Mouse epididymal white fat after carbon dioxide euthanasia compared with cervical dislocation

Epididymal white adipose tissue from fasted male C57BL/6J mice killed by carbon dioxide inhalation was compared with tissue from mice killed by cervical dislocation. Tissues were collected within minutes of death, frozen and profiled by HILIC LC-MS in negative mode. Carbon dioxide causes hypercapnia and stress before death, whereas cervical dislocation is rapid and uses no drugs.

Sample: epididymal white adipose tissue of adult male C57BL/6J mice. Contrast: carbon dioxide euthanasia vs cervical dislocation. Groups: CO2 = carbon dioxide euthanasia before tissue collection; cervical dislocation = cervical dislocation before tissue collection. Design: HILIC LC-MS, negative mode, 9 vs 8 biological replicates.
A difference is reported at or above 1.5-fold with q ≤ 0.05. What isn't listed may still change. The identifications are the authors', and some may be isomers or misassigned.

Of 64 compounds compared, none was higher and 2 lower in “CO2” than in “cervical dislocation”.

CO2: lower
Name,Factor,Consistent replicates
Oleic acid,1.7x,9/9
Stearic acid,1.6x,8/9

Two free fatty acids, oleic and stearic acid, are lower after carbon dioxide. Mice under pentobarbital anesthesia show a similar or larger drop in these fatty acids, so the difference may partly reflect unusually high lipolysis after cervical dislocation.